**Lipophilic metabolites in liver of male Wistar rats on a control AIN-93G diet, LC-MS positive mode**

Livers from male Wistar rats fed a purified AIN-93G diet for four weeks were extracted with acidified acetonitrile and water, with phospholipids removed. The extracts were analysed by reversed-phase liquid chromatography–time-of-flight mass spectrometry in positive ion mode. This captures less polar metabolites such as acylcarnitines, sterols, steroids and sphingoid bases.

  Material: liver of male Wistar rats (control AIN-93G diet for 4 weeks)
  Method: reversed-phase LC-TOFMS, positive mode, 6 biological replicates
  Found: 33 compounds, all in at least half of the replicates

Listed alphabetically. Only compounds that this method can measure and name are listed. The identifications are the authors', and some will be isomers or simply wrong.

| molecule | detected in |
| --- | --- |
| 11-Deoxycorticosterone | 5/6 |
| 11-Deoxycortisol or Corticosterone or 21-Deoxycortisol | 6/6 |
| 5alpha-Cholestanone | 3/6 |
| 5alpha-Pregnane-3,20-dione | 3/6 |
| alpha-Tocopherol | 6/6 |
| Androstenedione | 6/6 |
| CAR 10:0 | 6/6 |
| CAR 12:0 | 6/6 |
| CAR 12:1 | 6/6 |
| CAR 14:0 | 6/6 |
| CAR 14:3 | 6/6 |
| CAR 16:0 | 6/6 |
| CAR 16:1 | 6/6 |
| CAR 16:2 | 6/6 |
| CAR 17:1 | 6/6 |
| CAR 18:1 | 6/6 |
| CAR 18:2 | 6/6 |
| CAR 20:0 | 4/6 |
| CAR 20:1 | 6/6 |
| CAR 22:0 | 6/6 |
| Cholesterol | 6/6 |
| Cycloartenol or Lanosterol | 3/6 |
| FMN | 5/6 |
| LPC 12:0 | 3/6 |
| MG 20:4 | 6/6 |
| N-Stearoyl ethanolamine | 6/6 |
| Palmitoylethanolamide | 6/6 |
| PGB2 | 3/6 |
| Sitosterol | 6/6 |
| SM 18:1;O2/16:0 | 6/6 |
| Sphinganine | 6/6 |
| Sphingosine | 6/6 |
| Testosterone | 5/6 |

Acylcarnitines from C10 to C22 make up a large part of the list; these are the form in which fatty acids enter mitochondria for beta-oxidation. Steroid annotations made from mass and retention time may include isomers, so names such as corticosterone, 11-deoxycortisol and 21-deoxycortisol are given as alternatives. Sitosterol is a plant sterol that most likely comes from the dietary soybean oil.